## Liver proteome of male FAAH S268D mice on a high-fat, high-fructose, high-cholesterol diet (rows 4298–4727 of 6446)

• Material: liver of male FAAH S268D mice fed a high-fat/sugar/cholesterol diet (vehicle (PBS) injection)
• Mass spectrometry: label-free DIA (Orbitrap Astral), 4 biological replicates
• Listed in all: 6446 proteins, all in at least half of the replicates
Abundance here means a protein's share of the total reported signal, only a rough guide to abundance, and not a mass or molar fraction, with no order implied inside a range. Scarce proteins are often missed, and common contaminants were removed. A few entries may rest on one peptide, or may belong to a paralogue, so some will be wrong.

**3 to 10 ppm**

| gene name | name |
| --- | --- |
| Aasdhppt | L-aminoadipate-semialdehyde dehydrogenase-phosphopantetheinyl transferase |
| Abca8b | ABC-type organic anion transporter ABCA8B |
| Abhd10 | Palmitoyl-protein thioesterase ABHD10, mitochondrial |
| Acsl3 | Fatty acid CoA ligase Acsl3 |
| Adipor2 | Adiponectin receptor protein 2 |
| Adnp | Activity-dependent neuroprotector homeobox protein |
| Adprh | ADP-ribosylhydrolase ARH1 |
| Agmo | Alkylglycerol monooxygenase |
| Aida | Axin interactor, dorsalization-associated protein |
| Ak6 | Adenylate kinase isoenzyme 6 |
| Alas2 | 5-aminolevulinate synthase, erythroid-specific, mitochondrial |
| Alg11 | GDP-Man:Man(3)GlcNAc(2)-PP-Dol alpha-1,2-mannosyltransferase |
| Ang | Angiogenin |
| Angptl3 | Angiopoietin-related protein 3 |
| Ankhd1 | Ankyrin repeat and KH domain containing 1 |
| Ankle2 | Ankyrin repeat and LEM domain-containing protein 2 |
| Ankrd28 | Serine/threonine-protein phosphatase 6 regulatory ankyrin repeat subunit A |
| Ankzf1 | tRNA endonuclease ANKZF1 |
| Ano10 | Anoctamin-10 |
| Ap3s2 | AP-3 complex subunit sigma-2 |
| Apol9b | Apolipoprotein L 9b |
| Apon | Apolipoprotein N |
| Aqr | RNA helicase aquarius |
| Arhgap12 | Rho GTPase-activating protein 12 |
| Arhgap35 | Rho GTPase-activating protein 35 |
| Arl15 | ADP-ribosylation factor-like protein 15 |
| Ascc2 | Activating signal cointegrator 1 complex subunit 2 |
| Atg16l1 | Autophagy-related protein 16-1 |
| Atp2a1 | Sarcoplasmic/endoplasmic reticulum calcium ATPase 1 |
| Atp2b4 | Plasma membrane calcium-transporting ATPase 4 |
| Aurka | Aurora kinase A |
| B3gat3 | Galactosylgalactosylxylosylprotein 3-beta-glucuronosyltransferase 3 |
| B4galt1 | Beta-1,4-galactosyltransferase 1 |
| B4gat1 | Beta-1,4-glucuronyltransferase 1 |
| Bcl9l | B-cell CLL/lymphoma 9-like protein |
| Bcr | Breakpoint cluster region protein |
| Bltp3b | Bridge-like lipid transfer protein family member 3B |
| Bod1l | Biorientation of chromosomes in cell division protein 1-like 1 |
| Bok | Bcl-2-related ovarian killer protein |
| Borcs8 | BLOC-1-related complex subunit 8 |
| Bpnt2 | Golgi-resident adenosine 3',5'-bisphosphate 3'-phosphatase |
| C1d | Nuclear nucleic acid-binding protein C1D |
| C1qa | Complement C1q subcomponent subunit A |
| C1s1 | Complement C1s-1 subcomponent |
| Carm1 | Histone-arginine methyltransferase CARM1 |
| Carnmt1 | Carnosine N-methyltransferase |
| Cd151 | CD151 antigen |
| Cd163 | Scavenger receptor cysteine-rich type 1 protein M130 |
| Cd44 | CD44 antigen |
| Cdc42ep1 | Cdc42 effector protein 1 |
| Cdip1 | Cell death-inducing p53-target protein 1 |
| Cdk18 | Cyclin-dependent kinase 18 |
| Cdk9 | Cyclin-dependent kinase 9 |
| Cdkn2c | Cyclin-dependent kinase 4 inhibitor C |
| Chchd6 | MICOS complex subunit Mic25 |
| Chmp6 | Charged multivesicular body protein 6 |
| Chmp7 | Charged multivesicular body protein 7 |
| Chuk | Inhibitor of nuclear factor kappa-B kinase subunit alpha |
| Ciao2a | Cytosolic iron-sulfur assembly component 2A |
| Cnn1 | Calponin-1 |
| Cnot10 | CCR4-NOT transcription complex subunit 10 |
| Cnot11 | CCR4-NOT transcription complex subunit 11 |
| Cnot4 | CCR4-NOT transcription complex subunit 4 |
| Cnp | 2',3'-cyclic-nucleotide 3'-phosphodiesterase |
| Cntrl | Centriolin |
| Cog2 | Conserved oligomeric Golgi complex subunit 2 |
| Cog3 | Conserved oligomeric Golgi complex subunit 3 |
| Cog8 | Conserved oligomeric Golgi complex subunit 8 |
| Coil | Coilin |
| Commd1 | COMM domain-containing protein 1 |
| Commd5 | COMM domain-containing protein 5 |
| Coq10b | Coenzyme Q-binding protein COQ10 homolog B, mitochondrial |
| Cox16 | Cytochrome c oxidase assembly protein COX16 homolog, mitochondrial |
| Cpsf4 | Cleavage and polyadenylation specificity factor subunit 4 |
| Crbn | Protein cereblon |
| Creb3l3 | Cyclic AMP-responsive element-binding protein 3-like protein 3 |
| Cstf2t | Cleavage stimulation factor subunit 2 tau variant |
| Cstf3 | Cleavage stimulation factor subunit 3 |
| Ctdsp1 | Carboxy-terminal domain RNA polymerase II polypeptide A small phosphatase 1 |
| Ctnnbl1 | Beta-catenin-like protein 1 |
| Cwc15 | Spliceosome-associated protein CWC15 homolog |
| Cyba | Cytochrome b-245 light chain |
| Cyp2b23 | Cytochrome P450 |
| Cyp2c55 | Cytochrome P450 2C55 |
| D17h6s53e | Uncharacterized protein C6orf47 homolog |
| Dctn5 | Dynactin subunit 5 |
| Dcun1d4 | DCN1-like protein 4 |
| Ddhd2 | Triacylglycerol hydrolase DDHD2 |
| Degs1 | Sphingolipid delta(4)-desaturase DES1 |
| Dhrs13 | Dehydrogenase/reductase SDR family member 13 |
| Dhrsx | Polyprenol dehydrogenase |
| Dipk2a | Divergent protein kinase domain 2A |
| Dlg3 | Disks large homolog 3 |
| Dnajc21 | DnaJ homolog subfamily C member 21 |
| Dnajc22 | DnaJ homolog subfamily C member 22 |
| Dnajc30 | DnaJ homolog subfamily C member 30, mitochondrial |
| Dock7 | Dedicator of cytokinesis protein 7 |
| Dpep1 | Dipeptidase 1 |
| Dph5 | Diphthine methyl ester synthase |
| Dpt | Dermatopontin |
| Dusp28 | Dual specificity phosphatase 28 |
| Dysf | Dysferlin |
| Ebag9 | Receptor-binding cancer antigen expressed on SiSo cells |
| Edc3 | Enhancer of mRNA-decapping protein 3 |
| Eef1a2 | Elongation factor 1-alpha 2 |
| Efnb1 | Ephrin-B1 |
| Eif1ax | Eukaryotic translation initiation factor 1A, X-chromosomal |
| Eif4e3 | Eukaryotic translation initiation factor 4E type 3 |
| Elp4 | Elongator complex protein 4 |
| Elp5 | Elongator complex protein 5 |
| Emg1 | Ribosomal RNA small subunit methyltransferase NEP1 |
| Enoph1 | Enolase-phosphatase E1 |
| Enpp4 | Bis(5'-adenosyl)-triphosphatase enpp4 |
| Ephb4 | Ephrin type-B receptor 4 |
| Eri3 | ERI1 exoribonuclease 3 |
| Etfbkmt | Electron transfer flavoprotein beta subunit lysine methyltransferase |
| Exoc2 | Exocyst complex component 2 |
| Exosc10 | Exosome complex component 10 |
| Exosc4 | Exosome complex component RRP41 |
| Exosc9 | Exosome complex component RRP45 |
| F11 | Coagulation factor XI |
| F13a1 | Coagulation factor XIII A chain |
| F13b | Coagulation factor XIII B chain |
| Fam50a | Protein FAM50A |
| Fars2 | Phenylalanine--tRNA ligase, mitochondrial |
| Fbln1 | Fibulin-1 |
| Fbln5 | Fibulin-5 |
| Fbxo7 | F-box only protein 7 |
| Fcn1 | Ficolin-1 |
| Fez2 | Fasciculation and elongation protein zeta-2 |
| Fmr1 | Fragile X messenger ribonucleoprotein 1 |
| Frg1 | Protein FRG1 |
| Frmd8 | FERM domain-containing protein 8 |
| Fto | Alpha-ketoglutarate-dependent dioxygenase FTO |
| Galnt1 | Polypeptide N-acetylgalactosaminyltransferase 1 |
| Gatb | Glutamyl-tRNA(Gln) amidotransferase subunit B, mitochondrial |
| Gcc1 | GRIP and coiled-coil domain-containing protein 1 |
| Gigyf1 | GRB10-interacting GYF protein 1 |
| Glt1d1 | Glycosyltransferase 1 domain-containing protein 1 |
| Glt28d2 | UDP-N-acetylglucosamine transferase subunit ALG13 |
| Gm17949 | Predicted gene, 17949 |
| Gna12 | Guanine nucleotide-binding protein subunit alpha-12 |
| Golga1 | Golgin subfamily A member 1 |
| Golga4 | Golgin subfamily A member 4 |
| Gpkow | G-patch domain and KOW motifs-containing protein |
| Grwd1 | Glutamate-rich WD repeat-containing protein 1 |
| Gstm5 | Glutathione S-transferase Mu 5 |
| Gtf2b | Transcription initiation factor IIB |
| Gtf2e1 | General transcription factor IIE subunit 1 |
| Gtf2f1 | General transcription factor IIF subunit 1 |
| Gtpbp4 | GTP-binding protein 4 |
| Hdac6 | Protein deacetylase HDAC6 |
| Heatr5b | HEAT repeat-containing protein 5B |
| Hgh1 | Protein HGH1 homolog |
| Hikeshi | Protein Hikeshi |
| Hk1 | Hexokinase-1 |
| Hsdl1 | Inactive hydroxysteroid dehydrogenase-like protein 1 |
| Hspa12b | Heat shock 70 kDa protein 12B |
| Hspbp1 | Hsp70-binding protein 1 |
| Hycc1 | Hyccin |
| Hycc2 | Hyccin 2 |
| Ifit1 | Antiviral innate immune response effector IFIT1 |
| Igf1 | Insulin-like growth factor 1 |
| Igkv1-135 | Immunoglobulin kappa variable 1-135 |
| Imp3 | U3 small nucleolar ribonucleoprotein protein IMP3 |
| Inppl1 | Phosphatidylinositol 3,4,5-trisphosphate 5-phosphatase 2 |
| Isca1 | Iron-sulfur cluster assembly 1 homolog, mitochondrial |
| Itgav | Integrin alpha-V |
| Itgb3 | Integrin beta-3 |
| Itsn2 | Intersectin-2 |
| Kif1b | Kinesin-like protein KIF1B |
| Klhl9 | Kelch-like protein 9 |
| Kng2 | HMW kininogen-II |
| Lamtor2 | Ragulator complex protein LAMTOR2 |
| Lamtor3 | Ragulator complex protein LAMTOR3 |
| Las1l | Ribosomal biogenesis protein LAS1L |
| Lats1 | Serine/threonine-protein kinase LATS1 |
| Lcmt1 | Leucine carboxyl methyltransferase 1 |
| Lipc | Hepatic triacylglycerol lipase |
| Lipe | Hormone-sensitive lipase |
| Lipt2 | Octanoyl-[acyl-carrier-protein]:protein N-octanoyltransferase LIPT2, mitochondrial |
| Llgl2 | LLGL scribble cell polarity complex component 2 |
| Lrat | Lecithin retinol acyltransferase |
| Lsm14b | Protein LSM14 homolog B |
| Ltf | Lactotransferrin |
| Luzp1 | Leucine zipper protein 1 |
| Mad1l1 | Mitotic spindle assembly checkpoint protein MAD1 |
| Manbal | Protein MANBAL |
| Mcam | Cell surface glycoprotein MUC18 |
| Mcl1 | Induced myeloid leukemia cell differentiation protein Mcl-1 homolog |
| Mcm10 | Protein MCM10 homolog |
| Mcmbp | Mini-chromosome maintenance complex-binding protein |
| Mgmt | Methylated-DNA--protein-cysteine methyltransferase |
| Mid1ip1 | Mid1-interacting protein 1 |
| Mief1 | Mitochondrial dynamics protein MID51 |
| Mink1 | Misshapen-like kinase 1 |
| Mlkl | Mixed lineage kinase domain-like protein |
| Mme | Neprilysin |
| Mospd2 | Motile sperm domain-containing protein 2 |
| Mroh1 | Maestro heat-like repeat-containing protein family member 1 |
| Mrpl20 | Large ribosomal subunit protein bL20m |
| Mrpl32 | Large ribosomal subunit protein bL32m |
| Mrpl48 | Large ribosomal subunit protein mL48 |
| Mrto4 | mRNA turnover protein 4 homolog |
| Msh6 | DNA mismatch repair protein Msh6 |
| Msrb3 | Methionine-R-sulfoxide reductase B3, mitochondrial |
| Msto1 | Protein misato homolog 1 |
| Mta3 | Metastasis-associated protein MTA3 |
| Mtfr1 | Mitochondrial fission regulator 1 |
| Mtg1 | Mitochondrial ribosome-associated GTPase 1 |
| Mtmr1 | Phosphatidylinositol-3-phosphate phosphatase MTMR1 |
| Mtmr10 | Myotubularin-related protein 10 |
| Mtnd4 | NADH-ubiquinone oxidoreductase chain 4 |
| Mvd | Diphosphomevalonate decarboxylase |
| Mvk | Mevalonate kinase |
| Mxra7 | Matrix-remodeling-associated protein 7 |
| Myl3 | Myosin light chain 3 |
| Naa20 | N-alpha-acetyltransferase 20 |
| Ncbp2 | Nuclear cap-binding protein subunit 2 |
| Ncbp2as2 | Ncbp2 antisense 2 (head to head) |
| Ndufaf5 | Arginine-hydroxylase NDUFAF5, mitochondrial |
| Nfix | Nuclear factor 1 X-type |
| Nfkb1 | Nuclear factor NF-kappa-B p105 subunit |
| Nfyb | Nuclear transcription factor Y subunit beta |
| Niban2 | Protein Niban 2 |
| Nid1 | Nidogen-1 |
| Nme6 | Nucleoside diphosphate kinase 6 |
| Nop10 | H/ACA ribonucleoprotein complex subunit 3 |
| Nr2f2 | COUP transcription factor 2 |
| Nt5dc1 | 5'-nucleotidase domain-containing protein 1 |
| Ntpcr | Cancer-related nucleoside-triphosphatase homolog |
| Nub1 | NEDD8 ultimate buster 1 |
| Nucb2 | Nucleobindin-2 |
| Nup107 | Nuclear pore complex protein Nup107 |
| Ocln | Occludin |
| Orm1 | Alpha-1-acid glycoprotein 1 |
| Otud4 | OTU domain-containing protein 4 |
| Otud6b | Deubiquitinase OTUD6B |
| Oxct1 | Succinyl-CoA:3-ketoacid coenzyme A transferase 1, mitochondrial |
| P06344 | H-2 class II histocompatibility antigen, A-U beta chain |
| Pafah1b3 | Platelet-activating factor acetylhydrolase IB subunit alpha1 |
| Parn | Poly(A)-specific ribonuclease PARN |
| Parp14 | Protein mono-ADP-ribosyltransferase PARP14 |
| Pdcl | Phosducin-like protein |
| Pde3b | cGMP-inhibited 3',5'-cyclic phosphodiesterase 3B |
| Pdf | Peptide deformylase, mitochondrial |
| Pet100 | Protein PET100 homolog, mitochondrial |
| Pex10 | Peroxisome biogenesis factor 10 |
| Pggt1b | Geranylgeranyl transferase type-1 subunit beta |
| Pgk2 | Phosphoglycerate kinase 2 |
| Pigk | GPI-anchor transamidase |
| Pih1d1 | PIH1 domain-containing protein 1 |
| Pik3r4 | Phosphoinositide 3-kinase regulatory subunit 4 |
| Pin1 | Peptidyl-prolyl cis-trans isomerase NIMA-interacting 1 |
| Pip4k2a | Phosphatidylinositol 5-phosphate 4-kinase type-2 alpha |
| Pip4k2b | Phosphatidylinositol 5-phosphate 4-kinase type-2 beta |
| Pip4p1 | Type 1 phosphatidylinositol 4,5-bisphosphate 4-phosphatase |
| Pitpnc1 | Cytoplasmic phosphatidylinositol transfer protein 1 |
| Pkn1 | Serine/threonine-protein kinase N1 |
| Pkn2 | Serine/threonine-protein kinase N2 |
| Plekhf2 | Pleckstrin homology domain-containing family F member 2 |
| Podxl | Podocalyxin |
| Poglut1 | Protein O-glucosyltransferase 1 |
| Poglut3 | Protein O-glucosyltransferase 3 |
| Polb | DNA polymerase beta |
| Polr1c | DNA-directed RNA polymerases I and III subunit RPAC1 |
| Polr2h | DNA-directed RNA polymerases I, II, and III subunit RPABC3 |
| Polr2i | DNA-directed RNA polymerase II subunit RPB9 |
| Polr2l | DNA-directed RNA polymerases I, II, and III subunit RPABC5 |
| Pomp | Proteasome maturation protein |
| Pomt2 | Protein O-mannosyl-transferase 2 |
| Ppcdc | Phosphopantothenoylcysteine decarboxylase |
| Ppfia1 | Ppfia1 protein |
| Ppie | Peptidyl-prolyl cis-trans isomerase E |
| Ppig | Peptidyl-prolyl cis-trans isomerase G |
| Ppil3 | Peptidyl-prolyl cis-trans isomerase-like 3 |
| Ppp1r14b | Protein phosphatase 1 regulatory subunit 14B |
| Ppp1r3b | Protein phosphatase 1 regulatory subunit 3B |
| Ppp4r2 | Serine/threonine-protein phosphatase 4 regulatory subunit 2 |
| Prkca | Protein kinase C alpha type |
| Prkcd | Protein kinase C delta type |
| Prkd3 | Serine/threonine-protein kinase D3 |
| Pros1 | Vitamin K-dependent protein S |
| Psg16 | Pregnancy specific beta-1-glycoprotein 16 |
| Psme3ip1 | PSME3-interacting protein |
| Ptgr1 | Prostaglandin reductase 1 |
| Ptpn12 | Tyrosine-protein phosphatase non-receptor type 12 |
| Ptpn9 | Tyrosine-protein phosphatase non-receptor type 9 |
| Pwp1 | Periodic tryptophan protein 1 homolog |
| Pxk | PX domain-containing protein kinase-like protein |
| Pygm | Glycogen phosphorylase, muscle form |
| Q3TQI7 | Splicing factor C9orf78 homolog |
| Q9CYI0 | Protein Njmu-R1 |
| Qpctl | Glutaminyl-peptide cyclotransferase-like protein |
| Qtrt1 | Queuine tRNA-ribosyltransferase catalytic subunit 1 |
| Rab13 | Ras-related protein Rab-13 |
| Rab17 | Ras-related protein Rab-17 |
| Rab22a | Ras-related protein Rab-22A |
| Rab2b | Ras-related protein Rab-2B |
| Rabgef1 | Rab5 GDP/GTP exchange factor |
| Rad23a | UV excision repair protein RAD23 homolog A |
| Rad50 | DNA repair protein RAD50 |
| Raver1 | Ribonucleoprotein PTB-binding 1 |
| Rbbp5 | Retinoblastoma-binding protein 5 |
| Rbm12 | RNA-binding protein 12 |
| Rbm27 | RNA-binding protein 27 |
| Rbmx | RNA-binding motif protein, X chromosome |
| Rbsn | Rabenosyn-5 |
| Reep5 | Receptor expression-enhancing protein 5 |
| Relch | RAB11-binding protein RELCH |
| Renbp | N-acylglucosamine 2-epimerase |
| Rev1 | DNA repair protein REV1 |
| Rft1 | Man(5)GlcNAc(2)-PP-dolichol translocation protein RFT1 |
| Ring1 | E3 ubiquitin-protein ligase RING1 |
| Riok3 | Serine/threonine-protein kinase RIO3 |
| Rnf125 | E3 ubiquitin-protein ligase RNF125 |
| Rnf170 | E3 ubiquitin-protein ligase RNF170 |
| Rnf2 | E3 ubiquitin-protein ligase RING2 |
| Rnf20 | E3 ubiquitin-protein ligase BRE1A |
| Rnf214 | RING finger protein 214 |
| Rnf40 | E3 ubiquitin-protein ligase BRE1B |
| Rpa3 | Replication protein A 14 kDa subunit |
| Rpp25l | Ribonuclease P protein subunit p25-like protein |
| Rraga | Ras-related GTP-binding protein A |
| Rsl24d1 | Probable ribosome biogenesis protein RLP24 |
| Rtf1 | RNA polymerase-associated protein RTF1 homolog |
| Scamp2 | Secretory carrier-associated membrane protein 2 |
| Selenok | Selenoprotein K |
| Serinc3 | Serine incorporator 3 |
| Sft2d3 | Vesicle transport protein SFT2C |
| Sh2b1 | SH2B adapter protein 1 |
| Sh3bp2 | SH3 domain-binding protein 2 |
| Sidt2 | SID1 transmembrane family member 2 |
| Slc17a2 | Sodium-dependent phosphate transport protein 3 |
| Slc20a2 | Sodium-dependent phosphate transporter 2 |
| Slc30a7 | Zinc transporter 7 |
| Slc44a1 | Choline transporter-like protein 1 |
| Slc4a1ap | Solute carrier family 4 (anion exchanger), member 1, adaptor protein |
| Slco2a1 | Solute carrier organic anion transporter family member 2A1 |
| Smarce1 | SWI/SNF-related matrix-associated actin-dependent regulator of chromatin subfamily E member 1 |
| Smdt1 | Essential MCU regulator, mitochondrial |
| Smim8 | Small integral membrane protein 8 |
| Smndc1 | Survival of motor neuron-related-splicing factor 30 |
| Smpd1 | Sphingomyelin phosphodiesterase |
| Smyd5 | Protein-lysine N-trimethyltransferase SMYD5 |
| Snx15 | Sorting nexin-15 |
| Snx18 | Sorting nexin-18 |
| Sp3 | Transcription factor Sp3 |
| Sptlc1 | Serine palmitoyltransferase 1 |
| Srxn1 | Sulfiredoxin-1 |
| St3gal1 | CMP-N-acetylneuraminate-beta-galactosamide-alpha-2,3-sialyltransferase 1 |
| Stab1 | Stabilin-1 |
| Stard13 | StAR-related lipid transfer protein 13 |
| Stat5a | Signal transducer and activator of transcription 5A |
| Steep1 | STING ER exit protein |
| Stk38 | Serine/threonine-protein kinase 38 |
| Stk4 | Serine/threonine-protein kinase 4 |
| Stx16 | Syntaxin-16 |
| Stx2 | Syntaxin-2 |
| Stxbp1 | Syntaxin-binding protein 1 |
| Sumo2 | Small ubiquitin-related modifier 2 |
| Supt4h1a/Supt4h1b | Transcription elongation factor SPT4-A |
| Supt6h | Transcription elongation factor SPT6 |
| Synj1 | Synaptojanin-1 |
| Tacc2 | Transforming acidic coiled-coil-containing protein 2 |
| Tarbp2 | RISC-loading complex subunit TARBP2 |
| Tbc1d22a | TBC1 domain family member 22A |
| Tbc1d24 | TBC1 domain family member 24 |
| Tbl1xr1 | F-box-like/WD repeat-containing protein TBL1XR1 |
| Tfrc | Transferrin receptor protein 1 |
| Tgfbi | Transforming growth factor-beta-induced protein ig-h3 |
| Thoc3 | THO complex subunit 3 |
| Thoc7 | THO complex subunit 7 homolog |
| Thumpd3 | tRNA (guanine(6)-N(2))-methyltransferase THUMP3 |
| Timd4 | T-cell immunoglobulin and mucin domain-containing protein 4 |
| Tm7sf3 | Transmembrane 7 superfamily member 3 |
| Tm9sf1 | Transmembrane 9 superfamily member 1 |
| Tmcc1 | Transmembrane and coiled-coil domains protein 1 |
| Tmem115 | Transmembrane protein 115 |
| Tmem141 | Transmembrane protein 141 |
| Tmem160 | Transmembrane protein 160 |
| Tmem259 | Membralin |
| Tmub2 | Transmembrane and ubiquitin-like domain-containing protein 2 |
| Tmx4 | Thioredoxin-related transmembrane protein 4 |
| Tnpo2 | Transportin-2 |
| Tomm7 | Mitochondrial import receptor subunit TOM7 homolog |
| Top3b | DNA topoisomerase 3-beta-1 |
| Tor1a | Torsin-1A |
| Tor1b | Torsin-1B |
| Tox4 | TOX high mobility group box family member 4 |
| Tpcn1 | Two pore calcium channel protein 1 |
| Tram1 | Translocating chain-associated membrane protein 1 |
| Trappc6b | Trafficking protein particle complex subunit 6B |
| Trappc9 | Trafficking protein particle complex subunit 9 |
| Trex1 | Three-prime repair exonuclease 1 |
| Trim21 | E3 ubiquitin-protein ligase TRIM21 |
| Trim30d | Tripartite motif-containing 30D |
| Trit1 | tRNA dimethylallyltransferase |
| Trp53i11 | Tumor protein p53-inducible protein 11 |
| Tssc4 | U5 small nuclear ribonucleoprotein TSSC4 |
| Ttc27 | Tetratricopeptide repeat protein 27 |
| Ttc39b | Tetratricopeptide repeat protein 39B |
| Tubb1 | Tubulin beta-1 chain |
| Ube2f | NEDD8-conjugating enzyme UBE2F |
| Ube2q1 | Ubiquitin-conjugating enzyme E2 Q1 |
| Ubqln4 | Ubiquilin-4 |
| Uevld | Ubiquitin-conjugating enzyme E2 variant 3 |
| Ulk3 | Serine/threonine-protein kinase ULK3 |
| Unc119b | Protein unc-119 homolog B |
| Upf3b | UPF3 regulator of nonsense transcripts homolog B (yeast) |
| Uri1 | Unconventional prefoldin RPB5 interactor |
| Usp33 | Ubiquitin carboxyl-terminal hydrolase 33 |
| Usp8 | Ubiquitin carboxyl-terminal hydrolase 8 |
| Vamp3 | Vesicle-associated membrane protein 3 |
| Vav2 | Guanine nucleotide exchange factor VAV2 |
| Vps13a | Intermembrane lipid transfer protein VPS13A |
| Vps52 | Vacuolar protein sorting-associated protein 52 homolog |
| Vps8 | Vacuolar protein sorting-associated protein 8 homolog |
| Vti1a | Vesicle transport through interaction with t-SNAREs homolog 1A |
| Wdr37 | WD repeat-containing protein 37 |
| Wdr41 | WD repeat-containing protein 41 |
| Wipf1 | WAS/WASL-interacting protein family member 1 |
| Xpo5 | Exportin-5 |
| Xrn1 | 5'-3' exoribonuclease 1 |
| Ythdf1 | YTH domain-containing family protein 1 |
| Zbp1 | Z-DNA-binding protein 1 |
| Zc3h4 | Zinc finger CCCH domain-containing protein 4 |
| Zc3hc1 | Zinc finger C3HC-type protein 1 |
| Znf598 | E3 ubiquitin-protein ligase ZNF598 |
| Znf638 | Zinc finger protein 638 |